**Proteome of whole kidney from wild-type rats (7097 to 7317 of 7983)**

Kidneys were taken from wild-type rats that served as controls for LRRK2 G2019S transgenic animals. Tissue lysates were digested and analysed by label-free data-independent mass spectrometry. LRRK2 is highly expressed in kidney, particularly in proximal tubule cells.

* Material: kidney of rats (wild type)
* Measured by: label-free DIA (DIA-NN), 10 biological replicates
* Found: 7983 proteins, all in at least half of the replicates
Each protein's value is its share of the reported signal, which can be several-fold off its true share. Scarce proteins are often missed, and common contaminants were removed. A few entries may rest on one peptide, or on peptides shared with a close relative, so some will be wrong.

| Rank | Gene | Protein name | Abundance (ppm) |
| --- | --- | --- | --- |
| 7097 | Kcnh1 | Voltage-gated delayed rectifier potassium channel KCNH1 | 2.4 |
| 7098 | Fem1b | Protein fem-1 homolog B | 2.4 |
| 7099 | Polg | DNA polymerase subunit gamma-1 | 2.4 |
| 7100 | Ttc27 | Tetratricopeptide repeat protein 27 | 2.4 |
| 7101 | Atcay | Caytaxin | 2.4 |
| 7102 | Tmem161b | Transmembrane protein 161B | 2.4 |
| 7103 | Notch2 | Neurogenic locus notch homolog protein 2 | 2.4 |
| 7104 | Nprl3 | GATOR complex protein NPRL3 | 2.4 |
| 7105 | Bend7 | BEN domain containing 7 | 2.4 |
| 7106 | Gtpbp2 | GTP-binding protein 2 | 2.4 |
| 7107 | Usp30 | Ubiquitin carboxyl-terminal hydrolase 30 | 2.4 |
| 7108 | Trim26 | Tripartite motif-containing protein 26 | 2.4 |
| 7109 | Tmem252 | Transmembrane protein 252 | 2.4 |
| 7110 | Nip7 | 60S ribosome subunit biogenesis protein NIP7 homolog | 2.4 |
| 7111 | Maged1 | Melanoma-associated antigen D1 | 2.4 |
| 7112 | Fgfr4 | Fibroblast growth factor receptor 4 | 2.4 |
| 7113 | Tspan7 |  | 2.4 |
| 7114 | Fer | Tyrosine-protein kinase Fer | 2.4 |
| 7115 | Pknox1 | PBX/knotted 1 homeobox 1 | 2.4 |
| 7116 | Ddx28 | RNA helicase | 2.4 |
| 7117 | Plscr4 | Phospholipid scramblase | 2.4 |
| 7118 | Nsrp1 | Nuclear speckle splicing regulatory protein 1 | 2.4 |
| 7119 | Xpr1 | Solute carrier family 53 member 1 | 2.4 |
| 7120 | Ppdpf | Pancreatic progenitor cell differentiation and proliferation factor | 2.4 |
| 7121 | Pomt1 | Protein O-mannosyl-transferase 1 | 2.4 |
| 7122 | Gmeb1 | Glucocorticoid modulatory element-binding protein 1 | 2.4 |
| 7123 | Hpf1 | Histone PARylation factor 1 | 2.4 |
| 7124 | Mro | Maestro | 2.4 |
| 7125 | Hyal2 | Hyaluronidase-2 | 2.4 |
| 7126 | Smim14 | Small integral membrane protein 14 | 2.4 |
| 7127 | Atad2b | ATPase family, AAA domain containing 2B | 2.3 |
| 7128 | Nfxl1 | Nuclear transcription factor, X-box binding-like 1 | 2.3 |
| 7129 | Spire1 | Spire-type actin nucleation factor 1 | 2.3 |
| 7130 | Vps54 | Vacuolar protein sorting-associated protein 54 | 2.3 |
| 7131 | Snx19 | Sorting nexin 19 | 2.3 |
| 7132 | Slc20a1 | Sodium-dependent phosphate transporter 1 | 2.3 |
| 7133 | Mcmbp | Mini-chromosome maintenance complex-binding protein | 2.3 |
| 7134 | Phlda2 | Pleckstrin homology-like domain family A member 2 | 2.3 |
| 7135 | Ptpdc1 |  | 2.3 |
| 7136 | Nfat5 | Nuclear factor of activated T-cells 5 | 2.3 |
| 7137 | Slx9 | SLX9 ribosome biogenesis factor | 2.3 |
| 7138 | Arnt | Aryl hydrocarbon receptor nuclear translocator | 2.3 |
| 7139 | Fhod3 | Formin homology 2 domain containing 3 | 2.3 |
| 7140 | Gnb5 | Guanine nucleotide-binding protein subunit beta-5 | 2.3 |
| 7141 | Pgm2l1 | Phosphoglucomutase 2-like 1 | 2.3 |
| 7142 | Gabpb1 | GA binding protein transcription factor, beta subunit 1-like | 2.3 |
| 7143 | Nmi | N-myc (and STAT) interactor | 2.3 |
| 7144 | Rnase1 | Ribonuclease pancreatic beta-type | 2.3 |
| 7145 | Apobec2 |  | 2.3 |
| 7146 | Pigz |  | 2.3 |
| 7147 | Trak1 | Trafficking kinesin protein 1 | 2.3 |
| 7148 | Plekha8 | Pleckstrin homology domain-containing family A member 8 | 2.3 |
| 7149 | Med21 | Mediator of RNA polymerase II transcription subunit 21 | 2.3 |
| 7150 | Traf2 | TNF receptor-associated factor | 2.3 |
| 7151 | Tmem231 | Transmembrane protein 231 | 2.3 |
| 7152 | Med12 | Mediator complex subunit 12 | 2.3 |
| 7153 | Crcp | DNA-directed RNA polymerase III subunit RPC9 | 2.3 |
| 7154 | Paxip1 | PAX-interacting protein 1 | 2.3 |
| 7155 | Nt5dc2 | 5'-nucleotidase domain-containing protein 2 | 2.3 |
| 7156 | Cradd |  | 2.3 |
| 7157 | Pno1 | RNA-binding protein PNO1 | 2.3 |
| 7158 | Lgr4 | Leucine-rich repeat-containing G-protein coupled receptor 4 | 2.3 |
| 7159 | Matn1 | Matrilin-1 | 2.3 |
| 7160 | Sparcl1 | SPARC-like protein 1 | 2.3 |
| 7161 | Bag4 |  | 2.3 |
| 7162 | Abr | Active breakpoint cluster region-related protein | 2.3 |
| 7163 | Nfkbia | NF-kappa-B inhibitor alpha | 2.3 |
| 7164 | Spen |  | 2.3 |
| 7165 | Taf11 | Transcription initiation factor TFIID subunit 11 | 2.3 |
| 7166 | Fkbp10 | peptidylprolyl isomerase | 2.3 |
| 7167 | Smg5 | Nonsense-mediated mRNA decay factor | 2.3 |
| 7168 | Hoxb7 | Homeobox protein Hox-B7 | 2.3 |
| 7169 | Slc23a2 | Solute carrier family 23 member 2 | 2.3 |
| 7170 | Cdk5rap1 | Mitochondrial tRNA methylthiotransferase CDK5RAP1 | 2.3 |
| 7171 | Kat8 | Histone acetyltransferase KAT8 | 2.3 |
| 7172 | Thrsp | Thyroid hormone-inducible hepatic protein | 2.3 |
| 7173 | Cyb5d2 | Neuferricin | 2.3 |
| 7174 | Ptcd1 | Pentatricopeptide repeat-containing protein 1, mitochondrial | 2.3 |
| 7175 | Osbpl5 | Oxysterol-binding protein | 2.3 |
| 7176 | Steap1 | STEAP family member 1 | 2.3 |
| 7177 | Dpy19l3 | Dpy-19 like C-mannosyltransferase 3 | 2.3 |
| 7178 | Nagpa | N-acetylglucosamine-1-phosphodiester alpha-N-acetylglucosaminidase | 2.3 |
| 7179 | Nsmce2 | E3 SUMO-protein ligase NSE2 | 2.3 |
| 7180 | Map2k5 | Dual specificity mitogen-activated protein kinase kinase 5 | 2.3 |
| 7181 | Elmo1 | Engulfment and cell motility 1 | 2.3 |
| 7182 | Sorcs2 | Sortilin-related VPS10 domain containing receptor 2 | 2.3 |
| 7183 | Helb | DNA helicase B | 2.3 |
| 7184 | Efr3b |  | 2.3 |
| 7185 | Cep295 | Centrosomal protein of 295 kDa | 2.3 |
| 7186 | Tada1 | Transcriptional adapter 1 | 2.2 |
| 7187 | Syde2 | Synapse defective Rho GTPase homolog 2 | 2.2 |
| 7188 | Tbl3 | Transducin beta-like protein 3 | 2.2 |
| 7189 | Usp32 | ubiquitinyl hydrolase 1 | 2.2 |
| 7190 | Clec16a | C-type lectin domain containing 16A | 2.2 |
| 7191 | Sec11c | Signal peptidase complex catalytic subunit SEC11C | 2.2 |
| 7192 | Gsdmc | Gasdermin-C | 2.2 |
| 7193 | Gimd1 | GTPase IMAP family member GIMD1 | 2.2 |
| 7194 | Abcc10 | ATP-binding cassette sub-family C member 10 | 2.2 |
| 7195 | Napepld | N-acyl-phosphatidylethanolamine-hydrolyzing phospholipase D | 2.2 |
| 7196 | Dgkh | Diacylglycerol kinase | 2.2 |
| 7197 | Adar | Double-stranded RNA-specific adenosine deaminase | 2.2 |
| 7198 | Txnl4b | Thioredoxin-like protein | 2.2 |
| 7199 | C1h19orf33 | Similar to human chromosome 19 open reading frame 33 | 2.2 |
| 7200 | Fv1 | Friend virus susceptibility 1 | 2.2 |
| 7201 | Nup107 | Nuclear pore complex protein Nup107 | 2.2 |
| 7202 | Mphosph10 | U3 small nucleolar ribonucleoprotein protein MPP10 | 2.2 |
| 7203 | Fam13b | Protein FAM13B | 2.2 |
| 7204 | Rin2 | Ras and Rab interactor 2 | 2.2 |
| 7205 | Utp14a | UTP14A small subunit processome component | 2.2 |
| 7206 | Rundc1 | RUN domain containing 1 | 2.2 |
| 7207 | Zfp41 | Zinc finger protein 41 | 2.2 |
| 7208 | Prkdc | DNA-dependent protein kinase catalytic subunit | 2.2 |
| 7209 | Arhgap6 |  | 2.2 |
| 7210 | Smcr8 | SMCR8-C9orf72 complex subunit | 2.2 |
| 7211 | Pdzd2 | PDZ domain-containing protein 2 | 2.2 |
| 7212 | Taok2 | Serine/threonine-protein kinase TAO2 | 2.2 |
| 7213 | Faim | Fas apoptotic inhibitory molecule 1 | 2.2 |
| 7214 | Trdmt1 | tRNA (cytosine(38)-C(5))-methyltransferase | 2.2 |
| 7215 | Usp38 | ubiquitinyl hydrolase 1 | 2.2 |
| 7216 | Lig4 | DNA ligase | 2.2 |
| 7217 | Rhof | Ras homolog family member F, filopodia associated | 2.2 |
| 7218 | Nek1 | non-specific serine/threonine protein kinase | 2.2 |
| 7219 | Cnksr3 | Connector enhancer of kinase suppressor of ras 3 | 2.2 |
| 7220 | Sgce | Epsilon-sarcoglycan | 2.2 |
| 7221 | Bfar | Bifunctional apoptosis regulator | 2.2 |
| 7222 | Tenm2 | Teneurin-2 | 2.2 |
| 7223 | C4b | Complement C4B | 2.2 |
| 7224 | Plekhg1 | Pleckstrin homology and RhoGEF domain containing G1 | 2.2 |
| 7225 | Dnajc16 | DnaJ homolog subfamily C member 16 | 2.2 |
| 7226 | Cnst | Consortin, connexin sorting protein | 2.2 |
| 7227 | Ppp1r13b | Protein phosphatase 1, regulatory subunit 13B | 2.2 |
| 7228 | Sptbn1 | Spectrin beta chain | 2.1 |
| 7229 | A0A0G2K0N6 |  | 2.1 |
| 7230 | Kiaa1614 | KIAA1614 homolog | 2.1 |
| 7231 | Hk3 | Hexokinase-3 | 2.1 |
| 7232 | Lats1 | non-specific serine/threonine protein kinase | 2.1 |
| 7233 | Slc52a3 | Solute carrier family 52, riboflavin transporter, member 3 | 2.1 |
| 7234 | Neurl4 | Neuralized-like protein 4 | 2.1 |
| 7235 | Dop1a | DOP1 leucine zipper like protein A | 2.1 |
| 7236 | Ogfrl1 | Opioid growth factor receptor-like protein 1 | 2.1 |
| 7237 | Kcnq1 | Potassium voltage-gated channel subfamily KQT member 1 | 2.1 |
| 7238 | Anxa8 | Annexin A8 | 2.1 |
| 7239 | Tle5 | TLE family member 5 | 2.1 |
| 7240 | Kcnh4 | Voltage-gated delayed rectifier potassium channel KCNH4 | 2.1 |
| 7241 | Spryd3 | SPRY domain containing 3 | 2.1 |
| 7242 | Dapk1 | Death-associated protein kinase 1 | 2.1 |
| 7243 | Mrgbp | MRG domain binding protein | 2.1 |
| 7244 | Cd38 | ADP-ribosyl cyclase/cyclic ADP-ribose hydrolase 1 | 2.1 |
| 7245 | Nab2 | Ngfi-A binding protein 2 | 2.1 |
| 7246 | C1qc | Complement C1q subcomponent subunit C | 2.1 |
| 7247 | Zfp280d | Zinc finger protein 280D | 2.1 |
| 7248 | Zfp219 |  | 2.1 |
| 7249 | Jtb | Protein JTB | 2.1 |
| 7250 | Lysmd3 | LysM and putative peptidoglycan-binding domain-containing protein 3 | 2.1 |
| 7251 | Hlcs | Holocarboxylase synthetase | 2.1 |
| 7252 | Map4k2 | Mitogen-activated protein kinase kinase kinase kinase | 2.1 |
| 7253 | Ints12 | Integrator complex subunit 12 | 2.1 |
| 7254 | A0A0G2K980 |  | 2.1 |
| 7255 | Srcap | Snf2-related CREBBP activator protein | 2.1 |
| 7256 | Bclaf3 |  | 2.1 |
| 7257 | Tbc1d22b | TBC1 domain family, member 22B | 2.1 |
| 7258 | Aff4 | ALF transcription elongation factor 4 | 2.1 |
| 7259 | Rreb1 | Ras-responsive element-binding protein 1 | 2.1 |
| 7260 | Retreg2 | Reticulophagy regulator 2 | 2.1 |
| 7261 | Ybey | Endoribonuclease YbeY | 2.1 |
| 7262 | Ankrd13c | Ankyrin repeat domain-containing protein 13C | 2.1 |
| 7263 | Ero1b | Endoplasmic reticulum oxidoreductase 1 beta | 2.1 |
| 7264 | Nphp3 | Nephrocystin-3 | 2.1 |
| 7265 | Cdk5rap2 | CDK5 regulatory subunit-associated protein 2 | 2.1 |
| 7266 | Suz12 | SUZ12 polycomb repressive complex 2 subunit | 2.1 |
| 7267 | Rnasel | Ribonuclease L | 2.1 |
| 7268 | B4galt7 | Beta-1,4-galactosyltransferase | 2.1 |
| 7269 | Pdgfra | Platelet-derived growth factor receptor alpha | 2.1 |
| 7270 | Xylt1 | Xylosyltransferase 1 | 2.1 |
| 7271 | Mettl5 |  | 2.1 |
| 7272 | Emilin2 | EMILIN-2 | 2.1 |
| 7273 | Tle4 | Transducin-like enhancer protein 4 | 2.1 |
| 7274 | Megf11 | Multiple EGF-like-domains 11 | 2.1 |
| 7275 | Noa1 | Nitric oxide associated 1 | 2.1 |
| 7276 | Tfap2a | Transcription factor AP-2-alpha | 2.1 |
| 7277 | Tbc1d20 |  | 2.1 |
| 7278 | Cemip2 | hyaluronoglucosaminidase | 2 |
| 7279 | Cds1 | Phosphatidate cytidylyltransferase 1 | 2 |
| 7280 | Gpr108 | Protein GPR108 | 2 |
| 7281 | Crocc | Ciliary rootlet coiled-coil, rootletin | 2 |
| 7282 | Kctd3 | Potassium channel tetramerization domain containing 3 | 2 |
| 7283 | Rpl37 | Large ribosomal subunit protein eL37 | 2 |
| 7284 | Krit1 | Krev interaction trapped protein 1 | 2 |
| 7285 | Med28 | Mediator of RNA polymerase II transcription subunit 28 | 2 |
| 7286 | Atp4a | Potassium-transporting ATPase alpha chain 1 | 2 |
| 7287 | Adgre1 | Adhesion G protein-coupled receptor E2 | 2 |
| 7288 | Itpkc | Inositol-trisphosphate 3-kinase C | 2 |
| 7289 | Dcaf5 | DDB1 and CUL4 associated factor 5 | 2 |
| 7290 | F1M1G3 |  | 2 |
| 7291 | Arhgef15 | Rho guanine nucleotide exchange factor 15 | 2 |
| 7292 | Mcoln3 |  | 2 |
| 7293 | Pigx | GPI alpha-1,4-mannosyltransferase I, stabilizing subunit | 2 |
| 7294 | Fastkd3 | FAST kinase domain-containing protein 3, mitochondrial | 2 |
| 7295 | Spred2 | Sprouty-related, EVH1 domain-containing protein 2 | 2 |
| 7296 | Scube3 | Signal peptide, CUB domain and EGF like domain containing 3 | 2 |
| 7297 | Rcl1 | RNA 3'-terminal phosphate cyclase-like protein | 2 |
| 7298 | Ap5s1 | Adaptor related protein complex 5 subunit sigma 1 | 2 |
| 7299 | Capn6 | Calpain-6 | 2 |
| 7300 | Polr3h |  | 2 |
| 7301 | Ell3 | RNA polymerase II elongation factor ELL3 | 2 |
| 7302 | Cldn4 | Claudin | 2 |
| 7303 | Ddx31 | ATP-dependent RNA helicase | 2 |
| 7304 | Ebpl | EBP like | 2 |
| 7305 | Rbpj | Recombination signal binding protein for immunoglobulin kappa J region | 2 |
| 7306 | Clcn6 | Chloride channel protein | 2 |
| 7307 | Mettl1 | tRNA (guanine-N(7)-)-methyltransferase | 2 |
| 7308 | Klhdc10 | Kelch domain-containing protein 10 | 2 |
| 7309 | Vps37b | VPS37B subunit of ESCRT-I | 2 |
| 7310 | Lrrk2 | non-specific serine/threonine protein kinase | 2 |
| 7311 | Naf1 | H/ACA ribonucleoprotein complex non-core subunit NAF1 | 2 |
| 7312 | Mthfd2l | Bifunctional methylenetetrahydrofolate dehydrogenase/cyclohydrolase 2, mitochondrial | 2 |
| 7313 | Plcd3 | Phosphoinositide phospholipase C | 2 |
| 7314 | Usp12 | ubiquitinyl hydrolase 1 | 2 |
| 7315 | Mlph | Melanophilin | 2 |
| 7316 | Tnfrsf21 | Tumor necrosis factor receptor superfamily member 21 | 2 |
| 7317 | Gkn1 | Gastrokine 1 | 2 |